**Extracellular vesicle fraction from conditioned medium of human MCF-7 breast cancer cells (1 to 245 of 1966)**

Extracellular vesicles were concentrated by ultrafiltration from the conditioned medium of MCF-7 breast cancer cells grown in serum whose own vesicles had been filtered out. Wild-type cells and CRISPR knockouts of two Golgi proteins, SCYL1 and GORAB, were SILAC-labelled and their media were combined. The isolation method gives intermediate recovery and intermediate specificity, so soluble secreted proteins are collected alongside vesicles.

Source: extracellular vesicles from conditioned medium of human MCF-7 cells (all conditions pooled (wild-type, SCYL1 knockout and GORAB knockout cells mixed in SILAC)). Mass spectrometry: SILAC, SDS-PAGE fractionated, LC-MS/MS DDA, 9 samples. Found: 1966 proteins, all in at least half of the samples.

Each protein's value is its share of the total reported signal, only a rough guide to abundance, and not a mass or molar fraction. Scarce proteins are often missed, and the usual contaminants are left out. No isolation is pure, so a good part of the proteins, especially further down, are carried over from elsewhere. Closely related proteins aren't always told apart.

- FASN, Fatty acid synthase; 7.4%, usual location: cytoplasm and melanosome
- FLNA, Filamin-A; 3.3%, usual location: cytoplasm and cell cortex
- FLNB, Filamin-B; 2.9%, usual location: cytoplasm and cell cortex
- ACTG1, Actin, cytoplasmic 2; 2.7%, usual location: cytoplasm and cytoskeleton
- HSP90AA1, Heat shock protein HSP 90-alpha; 2.6%, usual location: nucleus and cytoplasm
- ACTN4, Alpha-actinin-4; 2.1%, usual location: nucleus and cytoplasm
- LAMA5, Laminin subunit alpha-5; 1.8%, usual location: secreted and extracellular space
- PLEC, Plectin; 1.8%, usual location: cytoplasm and cytoskeleton
- FREM2, FRAS1-related extracellular matrix protein 2; 1.7%, usual location: cell membrane
- CTSD, Cathepsin D; 1.7%, usual location: lysosome and melanosome
- CLTC, Clathrin heavy chain 1; 1.7%, usual location: cytoplasmic vesicle membrane and membrane
- CLSTN1, Calsyntenin-1; 1.6%, usual location: postsynaptic cell membrane and endoplasmic reticulum
- CELSR2, Cadherin EGF LAG seven-pass G-type receptor 2; 1.5%, usual location: cell membrane
- AGRN, Agrin; 1.5%, usual location: secreted and extracellular space
- PKM, Pyruvate kinase PKM; 1.2%, usual location: cytoplasm and nucleus
- HSP90AB1, Heat shock protein HSP 90-beta; 1.2%, usual location: cytoplasm and melanosome
- EEF2, Elongation factor 2; 1.1%, usual location: cytoplasm and nucleus
- LDHA, L-lactate dehydrogenase A chain; 1.1%, usual location: cytoplasm
- IQGAP1, Ras GTPase-activating-like protein IQGAP1; 1%, usual location: cell membrane and nucleus
- HSPA8, Heat shock cognate 71 kDa protein; 0.98%, usual location: cytoplasm and melanosome
- CCT3, T-complex protein 1 subunit gamma; 0.98%, usual location: cytoplasm
- KRT8, Keratin, type II cytoskeletal 8; 0.95%, usual location: cytoplasm and nucleus
- DYNC1H1, Cytoplasmic dynein 1 heavy chain 1; 0.94%, usual location: cytoplasm and cytoskeleton
- LAMB2, Laminin subunit beta-2; 0.93%, usual location: secreted and extracellular space
- ALDOA, Fructose-bisphosphate aldolase A; 0.87%, usual location: cytoplasm and myofibril
- PXDN, Peroxidasin homolog; 0.84%, usual location: secreted and extracellular space
- GAPDH, Glyceraldehyde-3-phosphate dehydrogenase; 0.74%, usual location: cytoplasm and cytosol
- CAND1, Cullin-associated NEDD8-dissociated protein 1; 0.72%, usual location: cytoplasm and nucleus
- QSOX1, Sulfhydryl oxidase 1; 0.68%, usual location: Golgi and secreted
- TKT, Transketolase; 0.67%
- UBA1, Ubiquitin-like modifier-activating enzyme 1; 0.65%, usual location: cytoplasm and mitochondrion
- ENO1, Alpha-enolase; 0.59%, usual location: cytoplasm and cell membrane
- EEF1A1/EEF1A1P5, Elongation factor 1-alpha 1; 0.59%, usual location: cytoplasm and nucleus
- HSPB1, Heat shock protein beta-1; 0.57%, usual location: cytoplasm and nucleus
- FN1, Fibronectin; 0.57%, usual location: secreted and extracellular space
- SPTAN1, Spectrin alpha chain, non-erythrocytic 1; 0.55%, usual location: cytoplasm and cytoskeleton
- G6PD, Glucose-6-phosphate 1-dehydrogenase; 0.53%, usual location: cytoplasm and cytosol
- KRT18, Keratin, type I cytoskeletal 18; 0.53%, usual location: nucleus and cytoplasm
- NCL, Nucleolin; 0.52%, usual location: nucleus and nucleolus
- PTPRF, Receptor-type tyrosine-protein phosphatase F; 0.51%, usual location: membrane
- ACTN1, Alpha-actinin-1; 0.5%, usual location: cytoplasm and cytoskeleton
- AHNAK, Neuroblast differentiation-associated protein AHNAK; 0.5%, usual location: nucleus
- THBS1, Thrombospondin-1; 0.49%, usual location: secreted and cell surface
- SERPINA3, Alpha-1-antichymotrypsin; 0.49%, usual location: secreted
- LAMC1, Laminin subunit gamma-1; 0.49%, usual location: secreted and extracellular space
- NRCAM, Neuronal cell adhesion molecule; 0.46%, usual location: cell membrane and cell projection
- YWHAZ, 14-3-3 protein zeta/delta; 0.46%, usual location: cytoplasm and melanosome
- AARS1, Alanine--tRNA ligase, cytoplasmic; 0.45%, usual location: cytoplasm and nucleus
- VCP, Transitional endoplasmic reticulum ATPase; 0.44%, usual location: cytoplasm and cytosol
- MUC5B, Mucin-5B; 0.42%, usual location: secreted
- TUBA1C, Tubulin alpha-1C chain; 0.42%, usual location: cytoplasm and cytoskeleton
- HSPA4, Heat shock 70 kDa protein 4; 0.4%, usual location: cytoplasm
- TUBB4B, Tubulin beta-4B chain; 0.4%, usual location: cytoplasm and cytoskeleton
- DDB1, DNA damage-binding protein 1; 0.37%, usual location: cytoplasm and nucleus
- APP, Amyloid-beta precursor protein; 0.37%, usual location: cell membrane and membrane
- APLP2, Amyloid beta precursor like protein 2; 0.36%, usual location: cell membrane and nucleus
- RDX, Radixin; 0.35%, usual location: cell membrane and cytoplasm
- NPM1, Nucleophosmin; 0.34%, usual location: nucleus and nucleolus
- PTGFRN, Prostaglandin F2 receptor negative regulator; 0.34%, usual location: endoplasmic reticulum and Golgi
- SLC3A2, Amino acid transporter heavy chain SLC3A2; 0.32%, usual location: apical cell membrane and cell membrane
- YWHAE, 14-3-3 protein epsilon; 0.32%, usual location: nucleus and cytoplasm
- IGFBP5, Insulin-like growth factor-binding protein 5; 0.31%, usual location: secreted and cytoplasm
- PGAM1, Phosphoglycerate mutase 1; 0.31%
- SULF2, Extracellular sulfatase Sulf-2; 0.3%, usual location: endoplasmic reticulum and Golgi
- HSPA1B/HSPA1A, Heat shock 70 kDa protein 1B; 0.3%, usual location: cytoplasm and cytoskeleton
- ACLY, ATP-citrate synthase; 0.29%, usual location: cytoplasm and cytosol
- GPI, Glucose-6-phosphate isomerase; 0.29%, usual location: cytoplasm and secreted
- SPTBN1, Spectrin beta chain, non-erythrocytic 1; 0.29%, usual location: cytoplasm and cytoskeleton
- PGK1, Phosphoglycerate kinase 1; 0.28%, usual location: cytoplasm and cytosol
- COPA, Coatomer subunit alpha; 0.28%, usual location: cytoplasm and Golgi
- KRT19, Keratin, type I cytoskeletal 19; 0.27%
- SDC4, Syndecan-4; 0.27%, usual location: membrane and secreted
- ALCAM, CD166 antigen; 0.26%, usual location: cell membrane and cell projection
- EPRS1, Bifunctional glutamate/proline--tRNA ligase; 0.26%, usual location: cytoplasm and cytosol
- SF3B3, Splicing factor 3B subunit 3; 0.26%, usual location: nucleus
- HSP90B1, Endoplasmin; 0.26%, usual location: endoplasmic reticulum and sarcoplasmic reticulum lumen
- NME1, Nucleoside diphosphate kinase A; 0.25%, usual location: cytoplasm and nucleus
- HUWE1, E3 ubiquitin-protein ligase HUWE1; 0.25%, usual location: cytoplasm and nucleus
- HSPG2, Basement membrane-specific heparan sulfate proteoglycan core protein; 0.25%, usual location: secreted and extracellular space
- RPS27A/UBA52/UBB/…, Ubiquitin-ribosomal protein eS31 fusion protein; 0.24%, usual location: cytoplasm and nucleus
- PYGB, Glycogen phosphorylase, brain form; 0.24%
- NPEPPS, Puromycin-sensitive aminopeptidase; 0.24%, usual location: cytoplasm and cytosol
- VCL, Vinculin; 0.24%, usual location: cell membrane and cell junction
- TLN1, Talin-1; 0.23%, usual location: cell projection and ruffle membrane
- ACTA1/ACTC1, Actin, alpha skeletal muscle; 0.22%, usual location: cytoplasm and cytoskeleton
- PDCD6IP, Programmed cell death 6-interacting protein; 0.22%, usual location: cytoplasm and cytosol
- TPI1, Triosephosphate isomerase; 0.22%, usual location: cytoplasm
- DHX9, ATP-dependent RNA helicase A; 0.22%, usual location: nucleus and nucleoplasm
- GDI2, Rab GDP dissociation inhibitor beta; 0.2%, usual location: cytoplasm and membrane
- COL18A1, Collagen alpha-1(XVIII) chain; 0.2%, usual location: secreted and extracellular space
- HK1, Hexokinase-1; 0.2%, usual location: mitochondrion and cytoplasm
- CD44, CD44 antigen; 0.2%, usual location: cell membrane and cell projection
- EPPK1, Epiplakin; 0.2%, usual location: cytoplasm and cytoskeleton
- PTPRK, Receptor-type tyrosine-protein phosphatase kappa; 0.2%, usual location: cell junction and adherens junction
- MYH9, Myosin-9; 0.2%, usual location: cytoplasm and cytoskeleton
- KPNB1, Importin subunit beta-1; 0.2%, usual location: cytoplasm and nucleus
- IARS1, Isoleucine--tRNA ligase, cytoplasmic; 0.2%, usual location: cytoplasm and cytosol
- HSPH1, Heat shock protein 105 kDa; 0.19%, usual location: cytoplasm
- FAT1, Protocadherin Fat 1; 0.19%, usual location: cell membrane and nucleus
- TPM4, Tropomyosin alpha-4 chain; 0.19%, usual location: cytoplasm and cytoskeleton
- PRPF8, Pre-mRNA-processing-splicing factor 8; 0.19%, usual location: nucleus
- SNRNP200, U5 small nuclear ribonucleoprotein 200 kDa helicase; 0.19%, usual location: nucleus
- GANAB, Neutral alpha-glucosidase AB; 0.18%, usual location: endoplasmic reticulum and Golgi
- TFRC, Transferrin receptor protein 1; 0.18%, usual location: cell membrane and melanosome
- CSE1L, Exportin-2; 0.18%, usual location: cytoplasm and nucleus
- TRIM28, Transcription intermediary factor 1-beta; 0.17%, usual location: nucleus
- EIF3B, Eukaryotic translation initiation factor 3 subunit B; 0.17%, usual location: cytoplasm and stress granule
- H2AC20/H2AC18, Histone H2A type 2-C; 0.17%, usual location: nucleus and chromosome
- IGSF3, Immunoglobulin superfamily member 3; 0.17%, usual location: membrane
- CLU, Clusterin; 0.16%, usual location: secreted and cytoplasm
- EEF1G, Elongation factor 1-gamma; 0.16%
- UGDH, UDP-glucose 6-dehydrogenase; 0.16%
- EIF3A, Eukaryotic translation initiation factor 3 subunit A; 0.16%, usual location: cytoplasm
- P4HB, Protein disulfide-isomerase; 0.16%, usual location: endoplasmic reticulum and melanosome
- GSN, Gelsolin; 0.15%, usual location: cytoplasm and cytoskeleton
- STAM2, Signal transducing adapter molecule 2; 0.15%, usual location: cytoplasm and early endosome membrane
- CLSTN3, Calsyntenin-3; 0.15%, usual location: postsynaptic cell membrane and endoplasmic reticulum
- GCN1, Stalled ribosome sensor GCN1; 0.15%, usual location: cytoplasm
- GOLM1, Golgi membrane protein 1; 0.14%, usual location: Golgi
- UBR4, E3 ubiquitin-protein ligase UBR4; 0.14%, usual location: cytoplasm and cytoskeleton
- FBP1, Fructose-1,6-bisphosphatase 1; 0.14%
- ECPAS, Proteasome adapter and scaffold protein ECM29; 0.14%, usual location: endoplasmic reticulum and endosome
- CAD, Multifunctional protein CAD; 0.13%, usual location: cytoplasm and nucleus
- H4C1, Histone H4; 0.13%, usual location: nucleus and chromosome
- USP9X, Ubiquitin carboxyl-terminal hydrolase 9X; 0.13%, usual location: cytoplasm and cytosol
- AHCY, Adenosylhomocysteinase; 0.13%, usual location: cytoplasm and melanosome
- CDH1, Cadherin-1; 0.13%, usual location: cell junction and adherens junction
- SDCBP, Syntenin-1; 0.13%, usual location: cell junction and focal adhesion
- SND1, Staphylococcal nuclease domain-containing protein 1; 0.13%, usual location: cytoplasm and nucleus
- DIAPH1, Protein diaphanous homolog 1; 0.13%, usual location: cell membrane and cell projection
- MUC1, Mucin-1; 0.13%, usual location: apical cell membrane and secreted
- FKBP4, Peptidyl-prolyl cis-trans isomerase FKBP4; 0.13%, usual location: cytoplasm and cytosol
- ATP1A1, Sodium/potassium-transporting ATPase subunit alpha-1; 0.13%, usual location: cell membrane and basolateral cell membrane
- IPO5, Importin-5; 0.12%, usual location: cytoplasm and nucleus
- SEMA3C, Semaphorin-3C; 0.12%, usual location: secreted
- LMNA, Prelamin-A/C; 0.12%, usual location: nucleus and nucleoplasm
- SPTBN2, Spectrin beta chain, non-erythrocytic 2; 0.12%, usual location: cytoplasm and cytoskeleton
- PRKDC, DNA-dependent protein kinase catalytic subunit; 0.12%, usual location: nucleus and nucleolus
- DSP, Desmoplakin; 0.12%, usual location: cell junction and desmosome
- EZR, Ezrin; 0.12%, usual location: apical cell membrane and cell projection
- COPB1, Coatomer subunit beta; 0.12%, usual location: cytoplasm and Golgi
- DPP3, Dipeptidyl peptidase 3; 0.11%, usual location: cytoplasm and cytosol
- USP5, Ubiquitin carboxyl-terminal hydrolase 5; 0.11%, usual location: cytoplasm and stress granule
- STIP1, Stress-induced-phosphoprotein 1; 0.11%, usual location: cytoplasm and nucleus
- TMEM132A, Transmembrane protein 132A; 0.11%, usual location: Golgi and endoplasmic reticulum
- PSMD2, 26S proteasome non-ATPase regulatory subunit 2; 0.11%
- NME2/NME2P1, Nucleoside diphosphate kinase B; 0.11%, usual location: cytoplasm and cell projection
- H2BC12L, Histone H2B type F-S; 0.11%, usual location: nucleus and chromosome
- ILF3, Interleukin enhancer-binding factor 3; 0.11%, usual location: nucleus and nucleolus
- NEO1, Neogenin; 0.11%, usual location: cell membrane
- TARS1, Threonine--tRNA ligase 1, cytoplasmic; 0.11%, usual location: cytoplasm
- VASN, Vasorin; 0.11%, usual location: membrane and secreted
- HSPA5, Endoplasmic reticulum chaperone BiP; 0.11%, usual location: endoplasmic reticulum and melanosome
- DIP2B, Disco-interacting protein 2 homolog B; 0.11%, usual location: cell projection and dendrite
- PGD, 6-phosphogluconate dehydrogenase, decarboxylating; 0.11%, usual location: cytoplasm
- EEA1, Early endosome antigen 1; 0.11%, usual location: cytoplasm and early endosome membrane
- SDC1, Syndecan-1; 0.11%, usual location: membrane and secreted
- CD9, CD9 antigen; 0.11%, usual location: cell membrane and membrane
- EEF1A2, Elongation factor 1-alpha 2; 0.11%, usual location: endoplasmic reticulum
- CPE, Carboxypeptidase E; 0.11%, usual location: cytoplasmic vesicle and secretory vesicle
- CYFIP1, Cytoplasmic FMR1-interacting protein 1; 0.1%, usual location: cytoplasm and perinuclear region
- PRSS23, Serine protease 23; 0.1%, usual location: secreted
- COPB2, Coatomer subunit beta'; 0.1%, usual location: cytoplasm and cytosol
- XPO1, Exportin-1; 0.1%, usual location: cytoplasm and nucleus
- ATIC, Bifunctional purine biosynthesis protein ATIC; 0.099%, usual location: cytoplasm and cytosol
- LEPR, Leptin receptor; 0.099%, usual location: cell membrane and basolateral cell membrane
- PRPF19, Pre-mRNA-processing factor 19; 0.099%, usual location: nucleus and nucleoplasm
- NUMA1, Nuclear mitotic apparatus protein 1; 0.098%, usual location: nucleus and nucleoplasm
- MTHFD1, C-1-tetrahydrofolate synthase, cytoplasmic; 0.096%, usual location: cytoplasm
- COPG1, Coatomer subunit gamma-1; 0.096%, usual location: cytoplasm and Golgi
- AREG, Amphiregulin; 0.095%, usual location: membrane
- XRCC5, X-ray repair cross-complementing protein 5; 0.094%, usual location: nucleus and nucleolus
- CEMIP, Cell migration-inducing and hyaluronan-binding protein; 0.093%, usual location: nucleus and cytoplasm
- WDR1, WD repeat-containing protein 1; 0.093%, usual location: cytoplasm and cytoskeleton
- LRBA, Lipopolysaccharide-responsive and beige-like anchor protein; 0.092%, usual location: cell membrane and endoplasmic reticulum
- GPC1, Glypican-1; 0.09%, usual location: cell membrane and endosome
- CTNNA1, Catenin alpha-1; 0.089%, usual location: cytoplasm and cytoskeleton
- CCT4, T-complex protein 1 subunit delta; 0.089%, usual location: cytoplasm and melanosome
- USP7, Ubiquitin carboxyl-terminal hydrolase 7; 0.089%, usual location: nucleus and cytoplasm
- VARS1, Valine--tRNA ligase; 0.089%
- AP1B1, AP-1 complex subunit beta-1; 0.087%, usual location: Golgi and cytoplasmic vesicle
- CCT8, T-complex protein 1 subunit theta; 0.087%, usual location: cytoplasm and cytoskeleton
- ANXA2/ANXA2P2, Annexin A2; 0.085%, usual location: secreted and extracellular space
- GAA, Lysosomal alpha-glucosidase; 0.083%, usual location: lysosome
- NRP1, Neuropilin-1; 0.082%, usual location: secreted and mitochondrion
- PRKCSH, Glucosidase 2 subunit beta; 0.08%, usual location: endoplasmic reticulum
- PRDX1, Peroxiredoxin-1; 0.08%, usual location: cytoplasm and melanosome
- LTBP1, Latent-transforming growth factor beta-binding protein 1; 0.08%, usual location: secreted and extracellular space
- KIF5B, Kinesin-1 heavy chain; 0.08%, usual location: cytoplasm and cytoskeleton
- CALR, Calreticulin; 0.079%, usual location: endoplasmic reticulum and cytoplasm
- MACF1, Microtubule-actin cross-linking factor 1, isoforms 1/2/3/4/5; 0.078%, usual location: cytoplasm and cytoskeleton
- EEF1D, Elongation factor 1-delta; 0.078%, usual location: nucleus
- MCM6, DNA replication licensing factor MCM6; 0.078%, usual location: nucleus and chromosome
- MDH1, Malate dehydrogenase, cytoplasmic; 0.078%, usual location: cytoplasm and cytosol
- PSMA7, Proteasome subunit alpha type-7; 0.078%, usual location: cytoplasm and nucleus
- DCTN1, Dynactin subunit 1; 0.077%, usual location: cytoplasm and cytoskeleton
- IDE, Insulin-degrading enzyme; 0.077%, usual location: cytoplasm and cytosol
- STC2, Stanniocalcin-2; 0.076%, usual location: secreted
- ALDOC, Fructose-bisphosphate aldolase C; 0.075%
- EIF4A1, Eukaryotic initiation factor 4A-I; 0.075%, usual location: cytoplasm and perinuclear region
- YWHAB, 14-3-3 protein beta/alpha; 0.074%, usual location: cytoplasm and melanosome
- ITGA2, Integrin alpha-2; 0.074%, usual location: membrane
- TPR, Nucleoprotein TPR; 0.071%, usual location: nucleus and nuclear pore complex
- INPP4B, Inositol polyphosphate 4-phosphatase type II; 0.071%
- NRDC, Nardilysin; 0.07%, usual location: mitochondrion and cell projection
- IPO4, Importin-4; 0.07%, usual location: cytoplasm and nucleus
- SF3B1, Splicing factor 3B subunit 1; 0.069%, usual location: nucleus
- PNP, Purine nucleoside phosphorylase; 0.069%, usual location: cytoplasm
- PSMA6, Proteasome subunit alpha type-6; 0.068%, usual location: cytoplasm and nucleus
- PSMD1, 26S proteasome non-ATPase regulatory subunit 1; 0.068%
- ARPC2, Actin-related protein 2/3 complex subunit 2; 0.068%, usual location: cytoplasm and cytoskeleton
- IGF2R, Cation-independent mannose-6-phosphate receptor; 0.067%, usual location: Golgi and endosome membrane
- PPP2R1A, Serine/threonine-protein phosphatase 2A 65 kDa regulatory subunit A alpha isoform; 0.066%, usual location: cytoplasm and nucleus
- RPL10A, Large ribosomal subunit protein uL1; 0.065%, usual location: cytoplasm
- YWHAG, 14-3-3 protein gamma; 0.064%, usual location: cytoplasm and cytosol
- PA2G4, Proliferation-associated protein 2G4; 0.064%, usual location: cytoplasm and nucleus
- ATRN, Attractin; 0.064%, usual location: cell membrane and secreted
- SET, Protein SET; 0.063%, usual location: cytoplasm and cytosol
- CCT6A, T-complex protein 1 subunit zeta; 0.063%, usual location: cytoplasm
- PSMA1, Proteasome subunit alpha type-1; 0.062%, usual location: cytoplasm and nucleus
- CHD4, Chromodomain-helicase-DNA-binding protein 4; 0.062%, usual location: nucleus and cytoplasm
- PLOD1, Procollagen-lysine,2-oxoglutarate 5-dioxygenase 1; 0.061%, usual location: rough endoplasmic reticulum membrane
- PREX1, Phosphatidylinositol 3,4,5-trisphosphate-dependent Rac exchanger 1 protein; 0.061%, usual location: cytoplasm and cytosol
- SLK, STE20-like serine/threonine-protein kinase; 0.061%, usual location: cytoplasm
- GARS1, Glycine--tRNA ligase; 0.06%, usual location: cytoplasm and cell projection
- GLG1, Golgi apparatus protein 1; 0.06%, usual location: Golgi and cytoplasm
- NIBAN2, Protein Niban 2; 0.059%, usual location: cytoplasm and cytosol
- SYNCRIP, Heterogeneous nuclear ribonucleoprotein Q; 0.059%, usual location: cytoplasm and microsome
- PSMB1, Proteasome subunit beta type-1; 0.058%, usual location: cytoplasm and nucleus
- CCT2, T-complex protein 1 subunit beta; 0.058%, usual location: cytoplasm
- LARS1, Leucine--tRNA ligase, cytoplasmic; 0.058%, usual location: cytoplasm
- RNPEP, Aminopeptidase B; 0.057%, usual location: secreted
- SORT1, Sortilin; 0.056%, usual location: Golgi and endosome membrane
- TUBB, Tubulin beta chain; 0.056%, usual location: cytoplasm and cytoskeleton
- PDIA3, Protein disulfide-isomerase A3; 0.056%, usual location: endoplasmic reticulum and melanosome
- EIF4G1, Eukaryotic translation initiation factor 4 gamma 1; 0.056%, usual location: cytoplasm and nucleus
- CFL1, Cofilin-1; 0.056%, usual location: nucleus and cytoplasm
- LGALS3BP, Galectin-3-binding protein; 0.055%, usual location: secreted and extracellular space
- DNMT1, DNA (cytosine-5)-methyltransferase 1; 0.055%, usual location: nucleus
- RPS3, Small ribosomal subunit protein uS3; 0.055%, usual location: cytoplasm and nucleus
- UGGT1, UDP-glucose:glycoprotein glucosyltransferase 1; 0.055%, usual location: endoplasmic reticulum
- HSPA6, Heat shock 70 kDa protein 6; 0.055%
- CENPF, Centromere protein F; 0.055%, usual location: cytoplasm and perinuclear region
- SEC31A, Protein transport protein Sec31A; 0.054%, usual location: cytoplasm and cytoplasmic vesicle
- TCP1, T-complex protein 1 subunit alpha; 0.054%, usual location: cytoplasm and cytosol

Besides abundant cytoplasmic proteins commonly found in vesicle preparations, such as fatty acid synthase, filamins, actin and HSP90, the fraction is rich in secreted basement-membrane and matrix proteins: laminin alpha-5, beta-2 and gamma-1, agrin, peroxidasin, fibronectin and thrombospondin-1. These are likely to be soluble secreted or matrix material co-concentrated from the medium rather than vesicle cargo, so the list reflects a crude conditioned-medium fraction rather than purified exosomes.